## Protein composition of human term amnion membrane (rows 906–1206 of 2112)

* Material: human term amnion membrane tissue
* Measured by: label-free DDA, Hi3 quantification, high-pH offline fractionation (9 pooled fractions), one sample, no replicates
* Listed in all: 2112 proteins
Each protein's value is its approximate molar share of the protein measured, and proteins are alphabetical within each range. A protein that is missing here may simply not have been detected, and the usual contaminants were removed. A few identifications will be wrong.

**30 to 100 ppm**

| gene | name |
| --- | --- |
| A1BG | Alpha-1B-glycoprotein |
| AARS1 | Alanine--tRNA ligase, cytoplasmic |
| ABHD11 | sn-1-specific diacylglycerol lipase ABHD11 |
| ABHD14B | Putative protein-lysine deacylase ABHD14B |
| ACBD3 | Golgi resident protein GCP60 |
| ACP1 | Low molecular weight phosphotyrosine protein phosphatase |
| ACTR1B | Beta-centractin |
| ADK | Adenosine kinase |
| ALAD | Delta-aminolevulinic acid dehydratase |
| ALDH6A1 | Methylmalonate-semialdehyde/malonate-semialdehyde dehydrogenase [acylating], mitochondrial |
| ALDH7A1 | Alpha-aminoadipic semialdehyde dehydrogenase |
| ALDH9A1 | 4-trimethylaminobutyraldehyde dehydrogenase |
| ALDOC | Fructose-bisphosphate aldolase C |
| AMBP | Protein AMBP |
| ANXA6 | Annexin A6 |
| AP1B1 | AP-1 complex subunit beta-1 |
| AP1G1 | AP-1 complex subunit gamma-1 |
| AP1M1 | AP-1 complex subunit mu-1 |
| AP2A1 | AP-2 complex subunit alpha-1 |
| AP2A2 | AP-2 complex subunit alpha-2 |
| AP2M1 | AP-2 complex subunit mu |
| APMAP | Adipocyte plasma membrane-associated protein |
| APOB | Apolipoprotein B-100 |
| APOC2 | Apolipoprotein C-II |
| ARAP1 | Arf-GAP with Rho-GAP domain, ANK repeat and PH domain-containing protein 1 |
| ARF5 | ADP-ribosylation factor 5 |
| ARL1 | ADP-ribosylation factor-like protein 1 |
| ARL3 | ADP-ribosylation factor-like protein 3 |
| ARPC1A | Actin-related protein 2/3 complex subunit 1A |
| ARPC1B | Actin-related protein 2/3 complex subunit 1B |
| ARPC5L | Actin-related protein 2/3 complex subunit 5-like protein |
| ASAP2 | Arf-GAP with SH3 domain, ANK repeat and PH domain-containing protein 2 |
| ATOX1 | Copper transport protein ATOX1 |
| ATP1B1 | Sodium/potassium-transporting ATPase subunit beta-1 |
| ATP6V1B2/ATP6V1B1 | V-type proton ATPase subunit B, brain isoform |
| BAG3 | BAG family molecular chaperone regulator 3 |
| BAIAP2 | BAR/IMD domain-containing adapter protein 2 |
| BDH2 | Dehydrogenase/reductase SDR family member 6 |
| BPIFA1 | BPI fold-containing family A member 1 |
| C4A | Complement C4-A |
| CAB39 | Calcium-binding protein 39 |
| CARM1 | Histone-arginine methyltransferase CARM1 |
| CBR1/CBR3 | Carbonyl reductase [NADPH] 1 |
| CD2AP | CD2-associated protein |
| CD47 | Leukocyte surface antigen CD47 |
| CDIPT | CDP-diacylglycerol--inositol 3-phosphatidyltransferase |
| CFB | Complement factor B |
| CHCHD3 | MICOS complex subunit MIC19 |
| CISD1 | CDGSH iron-sulfur domain-containing protein 1 |
| CISD2 | CDGSH iron-sulfur domain-containing protein 2 |
| CLDN4/CLDN3/CLDN9/… | Claudin-4 |
| CLEC3B | Tetranectin |
| CLINT1 | Clathrin interactor 1 |
| CLTA | Clathrin light chain A |
| COL15A1 | Collagen alpha-1(XV) chain |
| COPS3 | COP9 signalosome complex subunit 3 |
| COPZ1 | Coatomer subunit zeta-1 |
| CORO1B | Coronin-1B |
| COX4I1 | Cytochrome c oxidase subunit 4 isoform 1, mitochondrial |
| CPNE1 | Copine-1 |
| CREG1 | Protein CREG1 |
| CROT | Peroxisomal carnitine O-octanoyltransferase |
| CSE1L | Exportin-2 |
| CSPG4 | Chondroitin sulfate proteoglycan 4 |
| CTSA | Lysosomal protective protein |
| CTSC | Dipeptidyl peptidase 1 |
| CTSH | Pro-cathepsin H |
| CTSZ | Cathepsin Z |
| CYFIP1/CYFIP2 | Cytoplasmic FMR1-interacting protein 1 |
| CYRIB | CYFIP-related Rac1 interactor B |
| DBNL | Drebrin-like protein |
| DDB1 | DNA damage-binding protein 1 |
| DDX6 | Probable ATP-dependent RNA helicase DDX6 |
| DHRS1 | Dehydrogenase/reductase SDR family member 1 |
| DHRS7 | Dehydrogenase/reductase SDR family member 7 |
| DHX9 | ATP-dependent RNA helicase A |
| DLAT | Dihydrolipoyllysine-residue acetyltransferase component of pyruvate dehydrogenase complex, mitochondrial |
| DLD | Dihydrolipoyl dehydrogenase, mitochondrial |
| DNAJB1 | DnaJ homolog subfamily B member 1 |
| DNAJB4 | DnaJ homolog subfamily B member 4 |
| DNPEP | Aspartyl aminopeptidase |
| DPP4 | Dipeptidyl peptidase 4 |
| DYNC1I2 | Cytoplasmic dynein 1 intermediate chain 2 |
| DYNC1LI2 | Cytoplasmic dynein 1 light intermediate chain 2 |
| EGFR | Epidermal growth factor receptor |
| EHD1/EHD3 | EH domain-containing protein 1 |
| EIF1AX/EIF1AY | Eukaryotic translation initiation factor 1A, X-chromosomal |
| EIF2S1 | Eukaryotic translation initiation factor 2 subunit 1 |
| EIF2S2 | Eukaryotic translation initiation factor 2 subunit 2 |
| EIF2S3/EIF2S3B | Eukaryotic translation initiation factor 2 subunit 3 |
| EIF3B | Eukaryotic translation initiation factor 3 subunit B |
| EIF3CL/EIF3C | Eukaryotic translation initiation factor 3 subunit C-like protein |
| EIF3D | Eukaryotic translation initiation factor 3 subunit D |
| EIF3F | Eukaryotic translation initiation factor 3 subunit F |
| EIF3I | Eukaryotic translation initiation factor 3 subunit I |
| EIF4B | Eukaryotic translation initiation factor 4B |
| EIF4H | Eukaryotic translation initiation factor 4H |
| EIF5 | Eukaryotic translation initiation factor 5 |
| EPB41L2/EPB41L3 | Band 4.1-like protein 2 |
| ERAP1 | Endoplasmic reticulum aminopeptidase 1 |
| ERH | Enhancer of rudimentary homolog |
| ERLIN1 | Erlin-1 |
| ESYT2 | Extended synaptotagmin-2 |
| ETFB | Electron transfer flavoprotein subunit beta |
| ETHE1 | Persulfide dioxygenase ETHE1, mitochondrial |
| F2 | Prothrombin |
| FAH | Fumarylacetoacetase |
| FAM114A1 | Protein NOXP20 |
| FAM162A | Protein FAM162A |
| FAM83H | Protein FAM83H |
| FARSB | Phenylalanine--tRNA ligase beta subunit |
| FDPS | Farnesyl pyrophosphate synthase |
| FH | Fumarate hydratase, mitochondrial |
| FKBP3 | Peptidyl-prolyl cis-trans isomerase FKBP3 |
| FKBP4 | Peptidyl-prolyl cis-trans isomerase FKBP4 |
| FLNC | Filamin-C |
| FSTL1 | Follistatin-related protein 1 |
| FUS/TAF15 | RNA-binding protein FUS |
| GARS1 | Glycine--tRNA ligase |
| GET3 | ATPase GET3 |
| GLRX | Glutaredoxin-1 |
| GNAQ | Guanine nucleotide-binding protein G(q) subunit alpha |
| GORASP2 | Golgi reassembly-stacking protein 2 |
| GPX1 | Glutathione peroxidase 1 |
| GPX3 | Glutathione peroxidase 3 |
| GPX7 | Glutathione peroxidase 7 |
| GSTK1 | Glutathione S-transferase kappa 1 |
| GSTM2/GSTM3/GSTM5 | Glutathione S-transferase Mu 2 |
| H6PD | GDH/6PGL endoplasmic bifunctional protein |
| HACD2 | Very-long-chain (3R)-3-hydroxyacyl-CoA dehydratase 2 |
| HACD4 | Very-long-chain (3R)-3-hydroxyacyl-CoA dehydratase 4 |
| HEXB | Beta-hexosaminidase subunit beta |
| HGS | Hepatocyte growth factor-regulated tyrosine kinase substrate |
| HM13 | Signal peptide peptidase |
| HSD17B10 | 3-hydroxyacyl-CoA dehydrogenase type-2 |
| HSPA4 | Heat shock 70 kDa protein 4 |
| IARS2 | Isoleucine--tRNA ligase, mitochondrial |
| IDH3A | Isocitrate dehydrogenase [NAD] subunit alpha, mitochondrial |
| IER3IP1 | Immediate early response 3-interacting protein 1 |
| IGKV3-20/IGKV3D-20 | Immunoglobulin kappa variable 3-20 |
| IL1RN | Interleukin-1 receptor antagonist protein |
| IMPDH2 | Inosine-5'-monophosphate dehydrogenase 2 |
| IPO7 | Importin-7 |
| ISOC1 | Isochorismatase domain-containing protein 1 |
| IST1 | IST1 homolog |
| ITIH4 | Inter-alpha-trypsin inhibitor heavy chain H4 |
| ITPR3 | Inositol 1,4,5-trisphosphate-gated calcium channel ITPR3 |
| KIF5B | Kinesin-1 heavy chain |
| KNG1 | Kininogen-1 |
| KTN1 | Kinectin |
| LAIR2/LAIR1 | Leukocyte-associated immunoglobulin-like receptor 2 |
| LAMP1 | Lysosome-associated membrane glycoprotein 1 |
| LAMTOR3 | Ragulator complex protein LAMTOR3 |
| LARS1 | Leucine--tRNA ligase, cytoplasmic |
| LMCD1 | LIM and cysteine-rich domains protein 1 |
| LNPK | Endoplasmic reticulum junction formation protein lunapark |
| LONP1 | Lon protease homolog, mitochondrial |
| LPCAT2 | Lysophosphatidylcholine acyltransferase 2 |
| LRRC17 | Leucine-rich repeat-containing protein 17 |
| LTF | Lactotransferrin |
| LYPD3 | Ly6/PLAUR domain-containing protein 3 |
| LYPLA1 | Acyl-protein thioesterase 1 |
| MAP1B | Microtubule-associated protein 1B |
| MAPK3 | Mitogen-activated protein kinase 3 |
| MAPRE1 | Microtubule-associated protein RP/EB family member 1 |
| MATR3 | Matrin-3 |
| MBOAT7 | Membrane-bound acylglycerophosphatidylinositol O-acyltransferase MBOAT7 |
| MFGE8 | Lactadherin |
| MICOS13 | MICOS complex subunit MIC13 |
| MLEC | Malectin |
| MPST | 3-mercaptopyruvate sulfurtransferase |
| MT-CO2 | Cytochrome c oxidase subunit 2 |
| MTCH2 | Mitochondrial carrier homolog 2 |
| MTDH | Protein LYRIC |
| MVP | Major vault protein |
| MYH10 | Myosin-10 |
| MYO1E/MYO1F | Unconventional myosin-Ie |
| NACA | Nascent polypeptide-associated complex subunit alpha, muscle-specific form |
| NAGK | N-acetyl-D-glucosamine kinase |
| NANS | N-acetylneuraminate-9-phosphate synthase |
| NARS1 | Asparagine--tRNA ligase, cytoplasmic |
| NDUFA4L2 | NADH dehydrogenase [ubiquinone] 1 alpha subcomplex subunit 4-like 2 |
| NDUFA5 | NADH dehydrogenase [ubiquinone] 1 alpha subcomplex subunit 5 |
| NDUFS2 | NADH dehydrogenase [ubiquinone] iron-sulfur protein 2, mitochondrial |
| NHERF1 | Na(+)/H(+) exchange regulatory cofactor NHE-RF1 |
| NIPSNAP3A | Protein NipSnap homolog 3A |
| NNT | NAD(P) transhydrogenase, mitochondrial |
| NOL3 | Nucleolar protein 3 |
| NRM | Nurim |
| NT5E | 5'-nucleotidase |
| NUDT5 | ADP-sugar pyrophosphatase |
| OAT | Ornithine aminotransferase, mitochondrial |
| ORM2 | Alpha-1-acid glycoprotein 2 |
| OSTF1 | Osteoclast-stimulating factor 1 |
| OTUB1 | Ubiquitin thioesterase OTUB1 |
| P3H4 | Endoplasmic reticulum protein SC65 |
| PAK2/PAK3/PAK1 | Serine/threonine-protein kinase PAK 2 |
| PARVA | Alpha-parvin |
| PDHA1/PDHA2 | Pyruvate dehydrogenase E1 component subunit alpha, somatic form, mitochondrial |
| PFDN2 | Prefoldin subunit 2 |
| PFDN5 | Prefoldin subunit 5 |
| PGM2 | Phosphopentomutase |
| PGM3 | Phosphoacetylglucosamine mutase |
| PICALM | Phosphatidylinositol-binding clathrin assembly protein |
| PLD3 | 5'-3' exonuclease PLD3 |
| PLSCR1 | Phospholipid scramblase 1 |
| PON2 | Serum paraoxonase/arylesterase 2 |
| PPP1R14C | Protein phosphatase 1 regulatory subunit 14C |
| PPP2R2A/PPP2R2B/PPP2R2C | Serine/threonine-protein phosphatase 2A 55 kDa regulatory subunit B alpha isoform |
| PRKAR2A | cAMP-dependent protein kinase type II-alpha regulatory subunit |
| PRRC1 | Protein PRRC1 |
| PSMA2 | Proteasome subunit alpha type-2 |
| PSMB2 | Proteasome subunit beta type-2 |
| PSMC1 | 26S proteasome regulatory subunit 4 |
| PSMC4 | 26S proteasome regulatory subunit 6B |
| PSMC5 | 26S proteasome regulatory subunit 8 |
| PSMD10 | 26S proteasome non-ATPase regulatory subunit 10 |
| PSMD11 | 26S proteasome non-ATPase regulatory subunit 11 |
| PSMD3 | 26S proteasome non-ATPase regulatory subunit 3 |
| PSMD4/PIPSL | 26S proteasome non-ATPase regulatory subunit 4 |
| PSMD5 | 26S proteasome non-ATPase regulatory subunit 5 |
| PSMD6 | 26S proteasome non-ATPase regulatory subunit 6 |
| PSMD7 | 26S proteasome non-ATPase regulatory subunit 7 |
| PTPA | Serine/threonine-protein phosphatase 2A activator |
| PXDN | Peroxidasin homolog |
| PXN | Paxillin |
| QDPR | Dihydropteridine reductase |
| RAB5C | Ras-related protein Rab-5C |
| RALY/RALYL | RNA-binding protein Raly |
| RARS1 | Arginine--tRNA ligase, cytoplasmic |
| RBMX/RBMXL1/RBMXL2/… | RNA-binding motif protein, X chromosome |
| RDX | Radixin |
| RER1 | Protein RER1 |
| RHOG | Rho-related GTP-binding protein RhoG |
| RO60 | RNA-binding protein RO60 |
| RPL37A | Large ribosomal subunit protein eL43 |
| RPS29 | Small ribosomal subunit protein uS14 |
| RSU1 | Ras suppressor protein 1 |
| RTCB | RNA-splicing ligase RtcB homolog |
| SACM1L | Phosphatidylinositol-3-phosphatase SAC1 |
| SAE1 | SUMO-activating enzyme subunit 1 |
| SBDS | Ribosome maturation protein SBDS |
| SCAMP2 | Secretory carrier-associated membrane protein 2 |
| SCRN1 | Secernin-1 |
| SEC13 | Protein SEC13 homolog |
| SERPINB1 | Leukocyte elastase inhibitor |
| SERPINB6 | Serpin B6 |
| SERPINE1 | Plasminogen activator inhibitor 1 |
| SH3GLB1 | Endophilin-B1 |
| SLC25A11 | Mitochondrial 2-oxoglutarate/malate carrier protein |
| SLC25A4 | ADP/ATP translocase 1 |
| SLPI | Antileukoproteinase |
| SMS | Spermine synthase |
| SNAP23 | Synaptosomal-associated protein 23 |
| SNRPE | Small nuclear ribonucleoprotein E |
| SNX2 | Sorting nexin-2 |
| SNX3 | Sorting nexin-3 |
| SPCS3 | Signal peptidase complex subunit 3 |
| SPTBN2 | Spectrin beta chain, non-erythrocytic 2 |
| SRC/FYN/LYN/… | Proto-oncogene tyrosine-protein kinase Src |
| SRP9 | Signal recognition particle 9 kDa protein |
| SRSF1 | Serine/arginine-rich splicing factor 1 |
| SRSF3 | Serine/arginine-rich splicing factor 3 |
| STK24/STK26/STK25 | Serine/threonine-protein kinase 24 |
| STOML2 | Stomatin-like protein 2, mitochondrial |
| SUCLA2 | Succinate--CoA ligase [ADP-forming] subunit beta, mitochondrial |
| SUMF2 | Inactive C-alpha-formylglycine-generating enzyme 2 |
| SUN1 | SUN domain-containing protein 1 |
| SYNE2 | Nesprin-2 |
| TAGLN | Transgelin |
| TAX1BP3 | Tax1-binding protein 3 |
| TBCB | Tubulin-folding cofactor B |
| TCEAL3/TCEAL5 | Transcription elongation factor A protein-like 3 |
| TIMP1 | Metalloproteinase inhibitor 1 |
| TMED1 | Transmembrane emp24 domain-containing protein 1 |
| TMED3 | Transmembrane emp24 domain-containing protein 3 |
| TMED5 | Transmembrane emp24 domain-containing protein 5 |
| TMEM245 | Transmembrane protein 245 |
| TMX1 | Thioredoxin-related transmembrane protein 1 |
| TOLLIP | Toll-interacting protein |
| TP53I3 | Quinone oxidoreductase PIG3 |
| TPBG | Trophoblast glycoprotein |
| TRIM25 | E3 ubiquitin/ISG15 ligase TRIM25 |
| TRIM28 | Transcription intermediary factor 1-beta |
| TRIP10 | Cdc42-interacting protein 4 |
| TUBB2A/TUBB2B | Tubulin beta-2A chain |
| TXNL1 | Thioredoxin-like protein 1 |
| U2AF2 | Splicing factor U2AF 65 kDa subunit |
| UBL3 | Ubiquitin-like protein 3 |
| UNC13D | Protein unc-13 homolog D |
| USO1 | General vesicular transport factor p115 |
| USP5 | Ubiquitin carboxyl-terminal hydrolase 5 |
| VAMP8 | Vesicle-associated membrane protein 8 |
| VASN | Vasorin |
| VDAC3 | Non-selective voltage-gated ion channel VDAC3 |
| VPS26A | Vacuolar protein sorting-associated protein 26A |
| XPO1 | Exportin-1 |
| YAP1/MAGI2/WWC1/… | Transcriptional coactivator YAP1 |
| YARS1 | Tyrosine--tRNA ligase, cytoplasmic |
| YBX1 | Y-box-binding protein 1 |
| YBX3 | Y-box-binding protein 3 |